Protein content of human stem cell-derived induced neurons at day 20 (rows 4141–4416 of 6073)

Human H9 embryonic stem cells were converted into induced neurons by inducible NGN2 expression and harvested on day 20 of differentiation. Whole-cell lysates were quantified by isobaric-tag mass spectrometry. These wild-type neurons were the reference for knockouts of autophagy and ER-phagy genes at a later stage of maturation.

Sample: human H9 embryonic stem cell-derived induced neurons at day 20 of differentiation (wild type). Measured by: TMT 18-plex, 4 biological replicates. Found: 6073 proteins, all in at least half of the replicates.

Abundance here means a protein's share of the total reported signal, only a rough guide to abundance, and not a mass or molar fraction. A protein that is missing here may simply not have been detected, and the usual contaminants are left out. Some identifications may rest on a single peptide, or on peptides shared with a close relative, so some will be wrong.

rank	symbol	accession	name	abundance (ppm)
4141	PIK3CA	P42336	Phosphatidylinositol 4,5-bisphosphate 3-kinase catalytic subunit alpha isoform	29
4142	NEGR1	Q7Z3B1	Neuronal growth regulator 1	29
4143	YJU2	Q9BW85	Splicing factor YJU2	29
4144	TOMM22	Q9NS69	Mitochondrial import receptor subunit TOM22 homolog	29
4145	CPSF3	Q9UKF6	Cleavage and polyadenylation specificity factor subunit 3	29
4146	SIRT6	Q8N6T7	NAD-dependent protein deacylase sirtuin-6	29
4147	KLHDC4	Q8TBB5	Kelch domain-containing protein 4	29
4148	LRCH1	Q9Y2L9	Leucine-rich repeat and calponin homology domain-containing protein 1	29
4149	PCGF2	P35227	Polycomb group RING finger protein 2	29
4150	SIPA1	Q96FS4	Signal-induced proliferation-associated protein 1	29
4151	WASF1	Q92558	Actin-binding protein WASF1	29
4152	TMCO1	Q9UM00	Calcium load-activated calcium channel	29
4153	STARD7	Q9NQZ5	StAR-related lipid transfer protein 7, mitochondrial	29
4154	ABHD11	Q8NFV4	sn-1-specific diacylglycerol lipase ABHD11	29
4155	CLMN	Q96JQ2	Calmin	29
4156	HSDL2	Q6YN16	Hydroxysteroid dehydrogenase-like protein 2	29
4157	SF3B6	Q9Y3B4	Splicing factor 3B subunit 6	29
4158	TBC1D5	Q92609	TBC1 domain family member 5	29
4159	BABAM1	Q9NWV8	BRISC and BRCA1-A complex member 1	29
4160	DHX8	Q14562	ATP-dependent RNA helicase DHX8	29
4161	CLUAP1	Q96AJ1	Clusterin-associated protein 1	29
4162	CHUK	O15111	Inhibitor of nuclear factor kappa-B kinase subunit alpha	29
4163	EPC2	Q52LR7	Enhancer of polycomb homolog 2	29
4164	MACO1	Q8N5G2	Macoilin	29
4165	INHBE	P58166	Inhibin beta E chain	29
4166	NDUFV3	P56181	NADH dehydrogenase [ubiquinone] flavoprotein 3, mitochondrial	29
4167	SPTLC1	O15269	Serine palmitoyltransferase 1	29
4168	DLG3	Q5JUW8	Q5JUW8_HUMAN Discs, large homolog 3 (Neuroendocrine-dlg, Drosophila), isoform CRA_b	29
4169	CIAO2B	Q9Y3D0	Cytosolic iron-sulfur assembly component 2B	29
4170	PPP1R14C	Q8TAE6	Protein phosphatase 1 regulatory subunit 14C	29
4171	RTN4RL1	Q86UN2	Reticulon-4 receptor-like 1	29
4172	PIH1D1	Q9NWS0	PIH1 domain-containing protein 1	29
4173	CRTC1	Q6UUV9	CREB-regulated transcription coactivator 1	29
4174	NISCH	Q9Y2I1	Nischarin	29
4175	GPR155	Q7Z3F1	Lysosomal cholesterol signaling protein	29
4176	USP33	Q8TEY7	Ubiquitin carboxyl-terminal hydrolase 33	29
4177	NPC1	O15118	NPC intracellular cholesterol transporter 1	29
4178	PCDH1	Q08174	Protocadherin-1	29
4179	ZNF593	O00488	Zinc finger protein 593	29
4180	FADS1	O60427	Acyl-CoA (8-3)-desaturase	29
4181	CELSR2	Q9HCU4	Cadherin EGF LAG seven-pass G-type receptor 2	29
4182	PCYT1A	P49585	Choline-phosphate cytidylyltransferase A	29
4183	CDC42EP4	Q9H3Q1	Cdc42 effector protein 4	28
4184	NRBP2	Q9NSY0	Nuclear receptor-binding protein 2	28
4185	SH3BGRL2	Q9UJC5	SH3 domain-binding glutamic acid-rich-like protein 2	28
4186	RBM45	Q8IUH3	RNA-binding protein 45	28
4187	CXXC1	Q9P0U4	CXXC-type zinc finger protein 1	28
4188	NOC4L	Q9BVI4	Nucleolar complex protein 4 homolog	28
4189	CHTOP	Q9Y3Y2	Chromatin target of PRMT1 protein	28
4190	MPHOSPH6	Q99547	M-phase phosphoprotein 6	28
4191	SOX5	F5H0I3	F5H0I3_HUMAN Transcription factor SOX-5	28
4192	PCID2	Q5JVF3	PCI domain-containing protein 2	28
4193	EPHX1	P07099	Epoxide hydrolase 1	28
4194	GGA2	Q9UJY4	ADP-ribosylation factor-binding protein GGA2	28
4195	CD2AP	Q9Y5K6	CD2-associated protein	28
4196	GTF2E2	P29084	Transcription initiation factor IIE subunit beta	28
4197	GGPS1	O95749	Geranylgeranyl pyrophosphate synthase	28
4198	SYVN1	Q86TM6	E3 ubiquitin-protein ligase synoviolin	28
4199	MAD2L1	Q13257	Mitotic spindle assembly checkpoint protein MAD2A	28
4200	RC3H1	Q5TC82	Roquin-1	28
4201	MED8	Q96G25	Mediator of RNA polymerase II transcription subunit 8	28
4202	TM9SF3	Q9HD45	Transmembrane 9 superfamily member 3	28
4203	PTPRA	P18433	Receptor-type tyrosine-protein phosphatase alpha	28
4204	MSRA	Q9UJ68	Mitochondrial peptide methionine sulfoxide reductase	28
4205	PALLD	Q8WX93	Palladin	28
4206	NAP1L5	Q96NT1	Nucleosome assembly protein 1-like 5	28
4207	TTC21B	Q7Z4L5	Tetratricopeptide repeat protein 21B	28
4208	PRKACA	P17612	cAMP-dependent protein kinase catalytic subunit alpha	28
4209	VSNL1	P62760	Visinin-like protein 1	28
4210	PRKAG2	Q9UGJ0	5'-AMP-activated protein kinase subunit gamma-2	28
4211	RGS7	P49802	Regulator of G-protein signaling 7	28
4212	TASOR2	Q5VWN6	Protein TASOR 2	28
4213	WNK2	Q9Y3S1	Serine/threonine-protein kinase WNK2	28
4214	POMT2	Q9UKY4	Protein O-mannosyl-transferase 2	28
4215	ALCAM	Q13740	CD166 antigen	28
4216	FIG4	Q92562	Polyphosphoinositide phosphatase	28
4217	SHC1	P29353	SHC-transforming protein 1	28
4218	TTC1	Q99614	Tetratricopeptide repeat protein 1	28
4219	IDI1	Q13907	Isopentenyl-diphosphate Delta-isomerase 1	28
4220	NSD2	O96028	Histone-lysine N-methyltransferase NSD2	28
4221	GFRA2	O00451	GDNF family receptor alpha-2	28
4222	PDZD2	O15018	PDZ domain-containing protein 2	28
4223	GIPC1	O14908	PDZ domain-containing protein GIPC1	28
4224	ALDH1A2	O94788	Retinal dehydrogenase 2	28
4225	AMER2	Q8N7J2	APC membrane recruitment protein 2	28
4226	DGCR2	P98153	Integral membrane protein DGCR2/IDD	28
4227	RETSAT	Q6NUM9	All-trans-retinol 13,14-reductase	28
4228	RASSF2	P50749	Ras association domain-containing protein 2	28
4229	CBX8	Q9HC52	Chromobox protein homolog 8	28
4230	HPCAL1	P37235	Hippocalcin-like protein 1	28
4231	GATB	O75879	Glutamyl-tRNA(Gln) amidotransferase subunit B, mitochondrial	28
4232	ZNF574	Q6ZN55	Zinc finger protein 574	28
4233	GDE1	Q9NZC3	Glycerophosphodiester phosphodiesterase 1	28
4234	EIF4EBP1	Q13541	Eukaryotic translation initiation factor 4E-binding protein 1	28
4235	INTS10	Q9NVR2	Integrator complex subunit 10	27
4236	PRMT2	P55345	Protein arginine N-methyltransferase 2	27
4237	FAM177A1	Q8N128	Protein FAM177A1	27
4238	ASS1	P00966	Argininosuccinate synthase	27
4239	KLHL22	Q53GT1	Kelch-like protein 22	27
4240	LRIG2	O94898	Leucine-rich repeats and immunoglobulin-like domains protein 2	27
4241	MMGT1	Q8N4V1	ER membrane protein complex subunit 5	27
4242	AHNAK	Q09666	Neuroblast differentiation-associated protein AHNAK	27
4243	AADAT	Q8N5Z0	Kynurenine/alpha-aminoadipate aminotransferase, mitochondrial	27
4244	ERGIC3	Q9Y282	Endoplasmic reticulum-Golgi intermediate compartment protein 3	27
4245	ATXN3	P54252	Ataxin-3	27
4246	CWF19L1	Q69YN2	CWF19-like protein 1	27
4247	ULK3	Q6PHR2	Serine/threonine-protein kinase ULK3	27
4248	CCDC51	Q96ER9	Mitochondrial potassium channel	27
4249	CCM2	Q9BSQ5	Cerebral cavernous malformations 2 protein	27
4250	DNTTIP2	Q5QJE6	Deoxynucleotidyltransferase terminal-interacting protein 2	27
4251	PSEN1	P49768	Presenilin-1	27
4252	EIPR1	Q53HC9	EARP and GARP complex-interacting protein 1	27
4253	PRKCG	P05129	Protein kinase C gamma type	27
4254	NDUFAF3	Q9BU61	NADH dehydrogenase [ubiquinone] 1 alpha subcomplex assembly factor 3	27
4255	SPOCK3	Q9BQ16	Testican-3	27
4256	BEND5	Q7L4P6	BEN domain-containing protein 5	27
4257	ADPRHL1	Q8NDY3	Inactive ADP-ribosyltransferase ARH2	27
4258	PPFIBP1	Q86W92	Liprin-beta-1	27
4259	RPIA	P49247	Ribose-5-phosphate isomerase	27
4260	TMEM126A	Q9H061	Transmembrane protein 126A	27
4261	PBK	Q96KB5	Lymphokine-activated killer T-cell-originated protein kinase	27
4262	ING4	Q9UNL4	Inhibitor of growth protein 4	27
4263	SGF29	Q96ES7	SAGA-associated factor 29	27
4264	DPYS	Q14117	Dihydropyrimidinase	27
4265	HIRA	P54198	Protein HIRA	27
4266	MAN2B2	Q9Y2E5	Epididymis-specific alpha-mannosidase	27
4267	TFB2M	Q9H5Q4	Dimethyladenosine transferase 2, mitochondrial	27
4268	IFT56	A0AVF1	Intraflagellar transport protein 56	27
4269	PELO	Q9BRX2	Protein pelota homolog	27
4270	THADA	Q6YHU6	tRNA (32-2'-O)-methyltransferase regulator THADA	27
4271	CRABP2	P29373	Cellular retinoic acid-binding protein 2	27
4272	XKR4	Q5GH76	XK-related protein 4	27
4273	PPP2R2D	Q66LE6	Serine/threonine-protein phosphatase 2A 55 kDa regulatory subunit B delta isoform	27
4274	NAPRT	Q6XQN6	Nicotinate phosphoribosyltransferase	27
4275	KDM4A	O75164	Lysine-specific demethylase 4A	27
4276	MTHFR	P42898	Methylenetetrahydrofolate reductase (NADPH)	27
4277	LRP6	O75581	Low-density lipoprotein receptor-related protein 6	27
4278	PBX3	P40426	Pre-B-cell leukemia transcription factor 3	27
4279	ZNF629	Q9UEG4	Zinc finger protein 629	27
4280	RBM5	P52756	RNA-binding protein 5	27
4281	DHX16	O60231	Pre-mRNA-splicing factor ATP-dependent RNA helicase DHX16	27
4282	NSMCE4A	Q9NXX6	Non-structural maintenance of chromosomes element 4 homolog A	27
4283	HGH1	Q9BTY7	Protein HGH1 homolog	27
4284	PTPN2	P17706	Tyrosine-protein phosphatase non-receptor type 2	27
4285	MTPAP	Q9NVV4	Poly(A) RNA polymerase, mitochondrial	27
4286	INPP5B	P32019	Type II inositol 1,4,5-trisphosphate 5-phosphatase	27
4287	FPGT	O14772	Fucose-1-phosphate guanylyltransferase	27
4288	RNFT2	Q96EX2	E3 ubiquitin-protein ligase RNFT2	27
4289	CUX1	P39880	Homeobox protein cut-like 1	27
4290	HEMK2	Q9Y5N5	Methyltransferase HEMK2	27
4291	SPR	P35270	Sepiapterin reductase	27
4292	TDRD3	Q9H7E2	Tudor domain-containing protein 3	27
4293	CNN2	Q99439	Calponin-2	27
4294	PPP2R5A	Q15172	Serine/threonine-protein phosphatase 2A 56 kDa regulatory subunit alpha isoform	27
4295	CFAP298	P57076	Cilia- and flagella-associated protein 298	27
4296	COG6	Q9Y2V7	Conserved oligomeric Golgi complex subunit 6	27
4297	PRPF38B	Q5VTL8	Pre-mRNA-splicing factor 38B	27
4298	SLIRP	Q9GZT3	SRA stem-loop-interacting RNA-binding protein, mitochondrial	27
4299	PHAX	Q9H814	Phosphorylated adapter RNA export protein	26
4300	ABHD12	Q8N2K0	Lysophosphatidylserine lipase ABHD12	26
4301	MRPL13	Q9BYD1	Large ribosomal subunit protein uL13m	26
4302	MYO9B	Q13459	Unconventional myosin-IXb	26
4303	GGA3	Q9NZ52	ADP-ribosylation factor-binding protein GGA3	26
4304	PTS	Q03393	6-pyruvoyl tetrahydrobiopterin synthase	26
4305	CLVS2	Q5SYC1	Clavesin-2	26
4306	WDR45B	Q5MNZ6	WD repeat domain phosphoinositide-interacting protein 3	26
4307	SPTLC2	O15270	Serine palmitoyltransferase 2	26
4308	TM7SF2	O76062	Delta(14)-sterol reductase TM7SF2	26
4309	LPGAT1	Q92604	Acyl-CoA:lysophosphatidylglycerol acyltransferase 1	26
4310	ATP6V1G1	O75348	V-type proton ATPase subunit G 1	26
4311	ANO6	Q4KMQ2	Anoctamin-6	26
4312	ETFDH	Q16134	Electron transfer flavoprotein-ubiquinone oxidoreductase, mitochondrial	26
4313	SRRM4	A7MD48	Serine/arginine repetitive matrix protein 4	26
4314	SLC25A15	Q9Y619	Mitochondrial ornithine transporter 1	26
4315	RPS27	P42677	Small ribosomal subunit protein eS27	26
4316	GALNT17	Q6IS24	Polypeptide N-acetylgalactosaminyltransferase 17	26
4317	POLR2L	P62875	DNA-directed RNA polymerases I, II, and III subunit RPABC5	26
4318	SCRN2	Q96FV2	Secernin-2	26
4319	GALC	P54803	Galactocerebrosidase	26
4320	LIPG	Q9Y5X9	Endothelial lipase	26
4321	EPHB1	P54762	Ephrin type-B receptor 1	26
4322	MVB12B	Q9H7P6	Multivesicular body subunit 12B	26
4323	NDUFAF7	Q7L592	Protein arginine methyltransferase NDUFAF7, mitochondrial	26
4324	SEC61A2	Q9H9S3	Protein transport protein Sec61 subunit alpha isoform 2	26
4325	CACNB3	P54284	Voltage-dependent L-type calcium channel subunit beta-3	26
4326	DOCK4	Q8N1I0	Dedicator of cytokinesis protein 4	26
4327	TMEM68	Q96MH6	DGAT1/2-independent enzyme synthesizing storage lipids	26
4328	BRD9	Q9H8M2	Bromodomain-containing protein 9	26
4329	AS3MT	Q9HBK9	Arsenite methyltransferase	26
4330	C2orf49	Q9BVC5	Ashwin	26
4331	SEC14L1	Q92503	SEC14-like protein 1	26
4332	RIOK1	Q9BRS2	Serine/threonine-protein kinase RIO1	26
4333	IFT27	Q9BW83	Intraflagellar transport protein 27 homolog	26
4334	HIRIP3	Q9BW71	HIRA-interacting protein 3	26
4335	YTHDC2	Q9H6S0	3'-5' RNA helicase YTHDC2	26
4336	SDC3	O75056	Syndecan-3	26
4337	JMJD1C	Q15652	Probable JmjC domain-containing histone demethylation protein 2C	26
4338	BRPF3	Q9ULD4	Bromodomain and PHD finger-containing protein 3	26
4339	ARHGEF2	Q92974	Rho guanine nucleotide exchange factor 2	26
4340	EXOSC2	Q13868	Exosome complex component RRP4	26
4341	TRAPPC11	Q7Z392	Trafficking protein particle complex subunit 11	26
4342	UBAP2	Q5T6F2	Ubiquitin-associated protein 2	26
4343	ZKSCAN1	P17029	Zinc finger protein with KRAB and SCAN domains 1	26
4344	UBXN2B	Q14CS0	UBX domain-containing protein 2B	26
4345	SYNM	O15061	Synemin	26
4346	NDUFS5	O43920	NADH dehydrogenase [ubiquinone] iron-sulfur protein 5	25
4347	DTNA	Q9Y4J8	Dystrobrevin alpha	25
4348	KBTBD2	Q8IY47	Kelch repeat and BTB domain-containing protein 2	25
4349	EEF1E1	O43324	Eukaryotic translation elongation factor 1 epsilon-1	25
4350	SNPH	O15079	Syntaphilin	25
4351	CCDC43	Q96MW1	Coiled-coil domain-containing protein 43	25
4352	PCDHGA10	Q9Y5H3	Protocadherin gamma-A10	25
4353	BACC1	Q8IXM2	BPTF-associated chromatin complex component 1	25
4354	ANO10	Q9NW15	Anoctamin-10	25
4355	WFS1	O76024	Wolframin	25
4356	RAB13	P51153	Ras-related protein Rab-13	25
4357	TTC27	Q6P3X3	Tetratricopeptide repeat protein 27	25
4358	EXTL3	O43909	Exostosin-like 3	25
4359	ST7	Q9NRC1	Suppressor of tumorigenicity 7 protein	25
4360	USP20	Q9Y2K6	Ubiquitin carboxyl-terminal hydrolase 20	25
4361	SMCR8	Q8TEV9	Guanine nucleotide exchange protein SMCR8	25
4362	DYM	Q7RTS9	Dymeclin	25
4363	SLFN5	Q08AF3	Schlafen family member 5	25
4364	CCNYL1	Q8N7R7	Cyclin-Y-like protein 1	25
4365	GLRX	P35754	Glutaredoxin-1	25
4366	CRYBG3	Q68DQ2	Very large A-kinase anchor protein	25
4367	ESF1	Q9H501	ESF1 homolog	25
4368	STRN3	Q13033	Striatin-3	25
4369	SNX13	Q9Y5W8	Sorting nexin-13	25
4370	MSL1	Q68DK7	Male-specific lethal 1 homolog	25
4371	USP13	Q92995	Ubiquitin carboxyl-terminal hydrolase 13	25
4372	LGI4	Q8N135	Leucine-rich repeat LGI family member 4	25
4373	UBE2V2	Q15819	Ubiquitin-conjugating enzyme E2 variant 2	25
4374	SPINDOC	Q9BUA3	Spindlin interactor and repressor of chromatin-binding protein	25
4375	SYT13	H0YD47	H0YD47_HUMAN Synaptotagmin-13	25
4376	CLVS1	Q8IUQ0	Clavesin-1	25
4377	GEMIN4	P57678	Gem-associated protein 4	25
4378	ZNF48	Q96MX3	Zinc finger protein 48	25
4379	HMGXB4	Q9UGU5	HMG domain-containing protein 4	25
4380	PDXDC1	Q6P996	Pyridoxal-dependent decarboxylase domain-containing protein 1	25
4381	RRAGC	Q9HB90	Ras-related GTP-binding protein C	25
4382	MTIF2	P46199	Translation initiation factor IF-2, mitochondrial	25
4383	HSD17B11	Q8NBQ5	Estradiol 17-beta-dehydrogenase 11	25
4384	GPATCH11	Q8N954	G patch domain-containing protein 11	25
4385	GFER	P55789	FAD-linked sulfhydryl oxidase ALR	25
4386	GIGYF1	O75420	GRB10-interacting GYF protein 1	25
4387	CCDC91	Q7Z6B0	Coiled-coil domain-containing protein 91	25
4388	MAP3K13	O43283	Mitogen-activated protein kinase kinase kinase 13	25
4389	SNX29	Q8TEQ0	Sorting nexin-29	25
4390	P3H1	Q32P28	Prolyl 3-hydroxylase 1	25
4391	MARK2	Q7KZI7	Serine/threonine-protein kinase MARK2	25
4392	SERPINB6	P35237	Serpin B6	24
4393	SUMO2	P61956	Small ubiquitin-related modifier 2	24
4394	GLCE	O94923	D-glucuronyl C5-epimerase	24
4395	RDH11	Q8TC12	Retinol dehydrogenase 11	24
4396	TIMM17B	O60830	Mitochondrial import inner membrane translocase subunit Tim17-B	24
4397	SMYD5	Q6GMV2	Protein-lysine N-trimethyltransferase SMYD5	24
4398	IGFBPL1	Q8WX77	Insulin-like growth factor-binding protein-like 1	24
4399	EIF3K	Q9UBQ5	Eukaryotic translation initiation factor 3 subunit K	24
4400	C6orf89	Q6UWU4	Bombesin receptor-activated protein C6orf89	24
4401	THBS3	P49746	Thrombospondin-3	24
4402	MOB2	Q70IA6	MOB kinase activator 2	24
4403	GPN1	Q9HCN4	GPN-loop GTPase 1	24
4404	MSANTD2	Q6P1R3	Myb/SANT-like DNA-binding domain-containing protein 2	24
4405	RABEP2	Q9H5N1	Rab GTPase-binding effector protein 2	24
4406	ZMYM3	Q14202	Zinc finger MYM-type protein 3	24
4407	DCAF5	Q96JK2	DDB1- and CUL4-associated factor 5	24
4408	DIRAS1	O95057	GTP-binding protein Di-Ras1	24
4409	RPS6KB1	P23443	Ribosomal protein S6 kinase beta-1	24
4410	ZEB1	P37275	Zinc finger E-box-binding homeobox 1	24
4411	PCDHB14	Q9Y5E9	Protocadherin beta-14	24
4412	ZER1	Q7Z7L7	Protein zer-1 homolog	24
4413	CNPY4	Q8N129	Protein canopy homolog 4	24
4414	RAPGEF2	Q9Y4G8	Rap guanine nucleotide exchange factor 2	24
4415	TMEM63B	H3BLW6	H3BLW6_HUMAN Transmembrane protein 63B	24
4416	DAPK2	Q9UIK4	Death-associated protein kinase 2	24